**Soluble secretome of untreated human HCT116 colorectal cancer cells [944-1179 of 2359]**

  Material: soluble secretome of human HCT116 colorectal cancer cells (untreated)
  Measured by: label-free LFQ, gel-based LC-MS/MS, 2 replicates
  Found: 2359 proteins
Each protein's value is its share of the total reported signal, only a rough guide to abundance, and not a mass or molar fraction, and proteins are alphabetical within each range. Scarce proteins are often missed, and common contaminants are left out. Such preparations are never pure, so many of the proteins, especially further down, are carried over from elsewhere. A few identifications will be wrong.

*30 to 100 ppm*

| symbol | name | known location |
| --- | --- | --- |
| ABCE1 | ATP-binding cassette sub-family E member 1 | cytoplasm and mitochondrion |
| ACYP1 | Acylphosphatase-1 |  |
| ADAM15 | Disintegrin and metalloproteinase domain-containing protein 15 | endomembrane system and cell junction |
| ADAM17 | Disintegrin and metalloproteinase domain-containing protein 17 | cell membrane |
| ADISSP | Adipose-secreted signaling protein | secreted |
| ADPRS | ADP-ribosylhydrolase ARH3 | nucleus and cytoplasm |
| AKR7A2 | Aflatoxin B1 aldehyde reductase member 2 | mitochondrion and Golgi |
| ANP32E | Acidic leucine-rich nuclear phosphoprotein 32 family member E | cytoplasm and nucleus |
| AP1M1 | AP-1 complex subunit mu-1 | Golgi and cytoplasmic vesicle |
| AP2M1 | AP-2 complex subunit mu | cell membrane and membrane |
| AREG | Amphiregulin | membrane |
| ATP6AP1 | V-type proton ATPase subunit S1 | endoplasmic reticulum and cytoplasmic vesicle |
| ATP6V1B2 | V-type proton ATPase subunit B, brain isoform | apical cell membrane and melanosome |
| ATRN | Attractin | cell membrane and secreted |
| B3GAT3/B3GAT2 | Galactosylgalactosylxylosylprotein 3-beta-glucuronosyltransferase 3 | Golgi |
| B3GNT2 | N-acetyllactosaminide beta-1,3-N-acetylglucosaminyltransferase 2 | Golgi |
| B4GALT5/B4GALT6 | Beta-1,4-galactosyltransferase 5 | Golgi |
| BCAM | Basal cell adhesion molecule | cell membrane |
| BMP1/TLL2/TLL1 | Bone morphogenetic protein 1 | Golgi and secreted |
| BMP4 | Bone morphogenetic protein 4 | secreted and extracellular space |
| BTD | Biotinidase | secreted and extracellular space |
| C11orf54 | Ester hydrolase C11orf54 | nucleus and cytoplasm |
| C1QBP | Complement component 1 Q subcomponent-binding protein, mitochondrial | mitochondrion and nucleus |
| CARM1 | Histone-arginine methyltransferase CARM1 | nucleus and cytoplasm |
| CBX1 | Chromobox protein homolog 1 | nucleus |
| CCN1 | CCN family member 1 | secreted |
| CD55 | Complement decay-accelerating factor | cell membrane and secreted |
| CDCP1 | CUB domain-containing protein 1 | cell membrane and secreted |
| CHMP1A | Charged multivesicular body protein 1a | cytoplasm and endosome membrane |
| CKAP5 | Cytoskeleton-associated protein 5 | cytoplasm and cytoskeleton |
| CLTA | Clathrin light chain A | cytoplasmic vesicle membrane and membrane |
| CNPY2 | Protein canopy homolog 2 | endoplasmic reticulum |
| COPS8 | COP9 signalosome complex subunit 8 | cytoplasm and nucleus |
| CPSF6 | Cleavage and polyadenylation specificity factor subunit 6 | nucleus and nucleoplasm |
| CRLF3 | Cytokine receptor-like factor 3 | cytoplasm |
| CRYZ | Quinone oxidoreductase | cytoplasm |
| CTPS1 | CTP synthase 1 | cytoplasm and cytosol |
| CTTN | Src substrate cortactin | cytoplasm and cytoskeleton |
| CUL2 | Cullin-2 | nucleus |
| CUL3 | Cullin-3 | nucleus and Golgi |
| CXCL8 | Interleukin-8 | secreted |
| CZIB | CXXC motif containing zinc binding protein |  |
| DBI | Acyl-CoA-binding protein | endoplasmic reticulum and Golgi |
| DCPS | m7GpppX diphosphatase | cytoplasm and nucleus |
| DCTD | Deoxycytidylate deaminase |  |
| DDAH1 | N(G),N(G)-dimethylarginine dimethylaminohydrolase 1 |  |
| DDB2 | DNA damage-binding protein 2 | nucleus and chromosome |
| DDX21/DDX50 | Nucleolar RNA helicase 2 | nucleus and nucleolus |
| DDX5 | Probable ATP-dependent RNA helicase DDX5 | nucleus and nucleolus |
| DENR | Density-regulated protein | cytoplasm |
| DIAPH1 | Protein diaphanous homolog 1 | cell membrane and cell projection |
| DIS3 | Exosome complex exonuclease RRP44 | cytoplasm and nucleus |
| DKC1 | H/ACA ribonucleoprotein complex subunit DKC1 | nucleus and nucleolus |
| DNAJA1 | DnaJ homolog subfamily A member 1 | membrane and cytoplasm |
| DNAJB1 | DnaJ homolog subfamily B member 1 | cytoplasm and nucleus |
| DNAJC3 | DnaJ homolog subfamily C member 3 | endoplasmic reticulum |
| DNASE2 | Deoxyribonuclease-2-alpha | lysosome |
| DNMT1 | DNA (cytosine-5)-methyltransferase 1 | nucleus |
| DPP7 | Dipeptidyl peptidase 2 | lysosome and cytoplasmic vesicle |
| DSP | Desmoplakin | cell junction and desmosome |
| DYNLL1 | Dynein light chain 1, cytoplasmic | cytoplasm and cytoskeleton |
| ECPAS | Proteasome adapter and scaffold protein ECM29 | endoplasmic reticulum and endosome |
| EIF1 | Eukaryotic translation initiation factor 1 | cytoplasm |
| EIF2B1 | Translation initiation factor eIF2B subunit alpha | cytoplasm and cytosol |
| EMG1 | Ribosomal RNA small subunit methyltransferase NEP1 | nucleus and nucleolus |
| EML4 | Echinoderm microtubule-associated protein-like 4 | cytoplasm and cytoskeleton |
| ENO3 | Beta-enolase | cytoplasm |
| EPHA2 | Ephrin type-A receptor 2 | cell membrane and cell projection |
| ERVMER34-1 | Endogenous retroviral envelope protein HEMO | cell membrane and secreted |
| EWSR1 | RNA-binding protein EWS | nucleus and cytoplasm |
| EXOSC7 | Exosome complex component RRP42 | nucleus and nucleolus |
| FSTL1 | Follistatin-related protein 1 | secreted |
| FUCA1 | Tissue alpha-L-fucosidase | lysosome |
| FURIN | Furin | Golgi and cell membrane |
| G3BP2 | Ras GTPase-activating protein-binding protein 2 | cytoplasm and stress granule |
| GALNT10/GALNTL6 | Polypeptide N-acetylgalactosaminyltransferase 10 | Golgi |
| GALNT18 | Polypeptide N-acetylgalactosaminyltransferase 18 | Golgi |
| GAMT | Guanidinoacetate N-methyltransferase |  |
| GAS6 | Growth arrest-specific protein 6 | secreted |
| GBA1 | Lysosomal acid glucosylceramidase | lysosome |
| GCLM | Glutamate--cysteine ligase regulatory subunit |  |
| GFUS | GDP-L-fucose synthase |  |
| GNPNAT1 | Glucosamine 6-phosphate N-acetyltransferase | Golgi and endosome membrane |
| GNS | N-acetylglucosamine-6-sulfatase | lysosome |
| GRPEL1 | GrpE protein homolog 1, mitochondrial | mitochondrion |
| GSPT1/GSPT2 | Eukaryotic peptide chain release factor GTP-binding subunit ERF3A |  |
| GSTT2B/GSTT2 | Glutathione S-transferase theta-2B | cytoplasm and cytosol |
| GTF2F1 | General transcription factor IIF subunit 1 | nucleus |
| GTF2F2 | General transcription factor IIF subunit 2 | nucleus |
| H1-0 | Histone H1.0 | nucleus and chromosome |
| H2AC6/H2AC25/H2AC4 | Histone H2A type 1-C | nucleus and chromosome |
| HAT1 | Histone acetyltransferase type B catalytic subunit | nucleus and mitochondrion |
| HEBP1 | Heme-binding protein 1 | cytoplasm |
| HEXA | Beta-hexosaminidase subunit alpha | lysosome |
| HMBS | Porphobilinogen deaminase | cytoplasm and cytosol |
| HSPA13 | Heat shock 70 kDa protein 13 | microsome and endoplasmic reticulum |
| HSPBP1 | Hsp70-binding protein 1 |  |
| ICAM5 | Intercellular adhesion molecule 5 | membrane |
| IFIT1 | Antiviral innate immune response effector IFIT1 | cytoplasm |
| IFIT2 | Interferon-induced protein with tetratricopeptide repeats 2 | cytoplasm and endoplasmic reticulum |
| IGSF8 | Immunoglobulin superfamily member 8 | cell membrane |
| ITPA | Inosine triphosphate pyrophosphatase | cytoplasm |
| LACTB2 | Endoribonuclease LACTB2 | mitochondrion |
| LAMP1 | Lysosome-associated membrane glycoprotein 1 | lysosome and endosome membrane |
| LIF | Leukemia inhibitory factor | secreted |
| LIN7C/LIN7A/LIN7B | Protein lin-7 homolog C | cell membrane and basolateral cell membrane |
| LUC7L3 | Luc7-like protein 3 | nucleus |
| LYPLA2 | Acyl-protein thioesterase 2 | cytoplasm |
| MACF1 | Microtubule-actin cross-linking factor 1, isoforms 1/2/3/4/5 | cytoplasm and cytoskeleton |
| MAD2L1 | Mitotic spindle assembly checkpoint protein MAD2A | nucleus and chromosome |
| MARS1 | Methionine--tRNA ligase, cytoplasmic | cytoplasm and cytosol |
| MCM5 | DNA replication licensing factor MCM5 | nucleus and chromosome |
| MCMBP | Mini-chromosome maintenance complex-binding protein | nucleus |
| MEMO1 | Protein MEMO1 |  |
| METRNL | Meteorin-like protein | secreted |
| MINPP1 | Multiple inositol polyphosphate phosphatase 1 | endoplasmic reticulum and secreted |
| MOB1A | MOB kinase activator 1A |  |
| MTREX | Exosome RNA helicase MTR4 | nucleus and nucleoplasm |
| MVD | Diphosphomevalonate decarboxylase | cytoplasm |
| MYL12A/MYL12B/MYL9 | Myosin regulatory light chain 12A |  |
| NAA25 | N-alpha-acetyltransferase 25, NatB auxiliary subunit | cytoplasm |
| NEU1 | Sialidase-1 | lysosome and cell membrane |
| NIF3L1 | NIF3-like protein 1 | cytoplasm and nucleus |
| NIT1 | Deaminated glutathione amidase | mitochondrion and cytoplasm |
| NIT2 | Omega-amidase NIT2 | cytoplasm |
| NMT1/NMT2 | Glycylpeptide N-tetradecanoyltransferase 1 | cytoplasm and cytosol |
| NOLC1 | Nucleolar and coiled-body phosphoprotein 1 | nucleus and nucleolus |
| NPLOC4 | Nuclear protein localization protein 4 homolog | cytoplasm and cytosol |
| NPW | Neuropeptide W | secreted |
| NQO2 | Ribosyldihydronicotinamide dehydrogenase [quinone] | cytoplasm |
| NR2C2AP | Nuclear receptor 2C2-associated protein | nucleus |
| NSF | Vesicle-fusing ATPase | cytoplasm |
| NT5C | 5'(3')-deoxyribonucleotidase, cytosolic type | cytoplasm |
| NUCKS1 | Nuclear ubiquitous casein and cyclin-dependent kinase substrate 1 | nucleus and chromosome |
| NUDCD1 | NudC domain-containing protein 1 | cytoplasm and nucleus |
| NUDT3 | Diphosphoinositol polyphosphate phosphohydrolase 1 | cytoplasm and nucleus |
| OAF | Out at first protein homolog |  |
| PACSIN2 | Protein kinase C and casein kinase substrate in neurons protein 2 | cytoplasm and cytoskeleton |
| PAIP1 | Polyadenylate-binding protein-interacting protein 1 | cytoplasm |
| PCNP | PEST proteolytic signal-containing nuclear protein | nucleus |
| PCOLCE2 | Procollagen C-endopeptidase enhancer 2 | secreted |
| PDCD10 | Programmed cell death protein 10 | cytoplasm and Golgi |
| PDCD5 | Programmed cell death protein 5 |  |
| PDCD6 | Programmed cell death protein 6 | endoplasmic reticulum and cytoplasmic vesicle |
| PDGFA | Platelet-derived growth factor subunit A | secreted |
| PDXK | Pyridoxal kinase | cytoplasm and cytosol |
| PDXP | Chronophin | cytoplasm and cytosol |
| PHPT1 | 14 kDa phosphohistidine phosphatase | cytoplasm |
| PLAU | Urokinase-type plasminogen activator | secreted |
| PLBD2 | Putative phospholipase B-like 2 | lysosome |
| PLRG1 | Pleiotropic regulator 1 | nucleus |
| POLR2H | DNA-directed RNA polymerases I, II, and III subunit RPABC3 | nucleus and nucleolus |
| PPIC | Peptidyl-prolyl cis-trans isomerase C | cytoplasm |
| PPIF | Peptidyl-prolyl cis-trans isomerase F, mitochondrial | mitochondrion |
| PPP1CB | Serine/threonine-protein phosphatase PP1-beta catalytic subunit | cytoplasm and nucleus |
| PPP2R2A/PPP2R2C/PPP2R2B | Serine/threonine-protein phosphatase 2A 55 kDa regulatory subunit B alpha isoform |  |
| PRKDC | DNA-dependent protein kinase catalytic subunit | nucleus and nucleolus |
| PRNP | Major prion protein | cell membrane and Golgi |
| PRPF8 | Pre-mRNA-processing-splicing factor 8 | nucleus |
| PSMC3 | 26S proteasome regulatory subunit 6A | cytoplasm and nucleus |
| PSMD10 | 26S proteasome non-ATPase regulatory subunit 10 | cytoplasm and nucleus |
| PSMD14 | 26S proteasome non-ATPase regulatory subunit 14 |  |
| PSMD4 | 26S proteasome non-ATPase regulatory subunit 4 |  |
| PTPA | Serine/threonine-protein phosphatase 2A activator | cytoplasm and nucleus |
| PTPRU | Receptor-type tyrosine-protein phosphatase U | cell junction and cell membrane |
| PXDN | Peroxidasin homolog | secreted and extracellular space |
| RAB21 | Ras-related protein Rab-21 | endoplasmic reticulum and Golgi |
| RAB2A | Ras-related protein Rab-2A | endoplasmic reticulum and melanosome |
| RAB5C | Ras-related protein Rab-5C | cell membrane and early endosome membrane |
| RAP1B/RAP1BL | Ras-related protein Rap-1b | cell membrane and cytoplasm |
| RBM25 | RNA-binding protein 25 | nucleus and cytoplasm |
| RCN1 | Reticulocalbin-1 | endoplasmic reticulum |
| RGS10 | Regulator of G-protein signaling 10 | cytoplasm and cytosol |
| RPA2 | Replication protein A 32 kDa subunit | nucleus and pml body |
| RPA3 | Replication protein A 14 kDa subunit | nucleus |
| RPIA | Ribose-5-phosphate isomerase |  |
| RPL13A/RPL13AP3 | Large ribosomal subunit protein uL13 | cytoplasm |
| RPL15 | Large ribosomal subunit protein eL15 | cytoplasm |
| RPL18 | Large ribosomal subunit protein eL18 | cytoplasm and cytosol |
| RPL19 | Large ribosomal subunit protein eL19 | cytoplasm |
| RPL23 | Large ribosomal subunit protein uL14 | cytoplasm |
| RPL26 | Large ribosomal subunit protein uL24 | cytoplasm |
| RPL35 | Large ribosomal subunit protein uL29 | cytoplasm |
| RPLP2/RPLP1 | Large ribosomal subunit protein P2 |  |
| RPRD1B | Regulation of nuclear pre-mRNA domain-containing protein 1B | nucleus |
| RPS10/RPS10P5 | Small ribosomal subunit protein eS10 | cytoplasm and nucleus |
| RPS13 | Small ribosomal subunit protein uS15 | cytoplasm and nucleus |
| RPS23 | Small ribosomal subunit protein uS12 | cytoplasm and cytosol |
| RTCB | RNA-splicing ligase RtcB homolog | nucleus and cytoplasm |
| SAE1 | SUMO-activating enzyme subunit 1 | nucleus |
| SARNP | SAP domain-containing ribonucleoprotein | nucleus |
| SCP2 | Sterol carrier protein 2 | peroxisome and cytoplasm |
| SCRN1 | Secernin-1 | cytoplasm |
| SECTM1 | Secreted and transmembrane protein 1 | cell membrane and secreted |
| SEPHS1 | Selenide, water dikinase 1 | cell membrane and nucleus |
| SERPINI1 | Neuroserpin | secreted and cytoplasmic vesicle |
| SHMT2 | Serine hydroxymethyltransferase, mitochondrial | mitochondrion and cytoplasm |
| SIAE | Sialate O-acetylesterase | lysosome and cytoplasm |
| SLC38A2 | Sodium-coupled neutral amino acid symporter 2 | cell membrane |
| SMC3 | Structural maintenance of chromosomes protein 3 | nucleus and chromosome |
| SNRPA1 | U2 small nuclear ribonucleoprotein A' | nucleus |
| SNX12 | Sorting nexin-12 | membrane |
| SNX2 | Sorting nexin-2 | early endosome membrane and cell projection |
| SNX3 | Sorting nexin-3 | early endosome and cytoplasmic vesicle |
| SOD2 | Superoxide dismutase [Mn], mitochondrial | mitochondrion |
| SORL1 | Sortilin-related receptor | Golgi and endosome membrane |
| SPAG9/MAPK8IP3 | C-Jun-amino-terminal kinase-interacting protein 4 | cytoplasm and perinuclear region |
| SRM | Spermidine synthase |  |
| SRP9 | Signal recognition particle 9 kDa protein | cytoplasm |
| SRPX | Sushi repeat-containing protein SRPX | cell surface |
| SRSF2 | Serine/arginine-rich splicing factor 2 | nucleus and nucleoplasm |
| SRSF7 | Serine/arginine-rich splicing factor 7 | nucleus and cytoplasm |
| SSBP1 | Single-stranded DNA-binding protein, mitochondrial | mitochondrion |
| STAMBP | STAM-binding protein | nucleus and membrane |
| SUPT6H | Transcription elongation factor SPT6 | nucleus |
| TCERG1/TCERG1L | Transcription elongation regulator 1 | nucleus |
| THRAP3 | Thyroid hormone receptor-associated protein 3 | nucleus and nucleoplasm |
| TINAGL1 | Tubulointerstitial nephritis antigen-like | secreted |
| TKFC | Triokinase/FMN cyclase |  |
| TMPO | Lamina-associated polypeptide 2, isoform alpha | nucleus and chromosome |
| TNPO3 | Transportin-3 | nucleus and cytoplasm |
| TPD52 | Tumor protein D52 |  |
| TSG101 | Tumor susceptibility gene 101 protein | cytoplasm and early endosome membrane |
| TXNDC12 | Thioredoxin domain-containing protein 12 | endoplasmic reticulum |
| UBA3 | NEDD8-activating enzyme E1 catalytic subunit |  |
| UCHL3 | Ubiquitin carboxyl-terminal hydrolase isozyme L3 | cytoplasm |
| UCHL5 | Ubiquitin carboxyl-terminal hydrolase isozyme L5 | cytoplasm and nucleus |
| UFC1 | Ubiquitin-fold modifier-conjugating enzyme 1 |  |
| UNC45A | Protein unc-45 homolog A | cytoplasm and perinuclear region |
| VASN | Vasorin | membrane and secreted |
| VEGFA | Vascular endothelial growth factor A, long form | cytoplasm and nucleus |
| VPS28 | Vacuolar protein sorting-associated protein 28 homolog | cell membrane and late endosome membrane |
| VTA1 | Vacuolar protein sorting-associated protein VTA1 homolog | cytoplasm and endosome membrane |
| WDR33 | pre-mRNA 3' end processing protein WDR33 | nucleus |
| WDR77 | Methylosome protein WDR77 | nucleus and cytoplasm |
| ZBTB8OS | Protein archease |  |